Cer with a 22:0 acyl chain

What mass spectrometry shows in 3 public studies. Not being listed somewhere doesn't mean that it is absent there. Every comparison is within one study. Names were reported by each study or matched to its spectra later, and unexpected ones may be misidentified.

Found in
epididymal adipose tissue (Mus musculus) | 1 study
cerebral cortex (Mus musculus) | 1 study
liver (Mus musculus) | 1 study
skeletal muscle (Mus musculus) | 1 study
entorhinal cortex (Mus musculus) | 1 study
primary visual cortex (Mus musculus) | 1 study

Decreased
liver of male C57BL/6J mice; aged (112 weeks) vs young (8 weeks): 1.8-fold (n=5)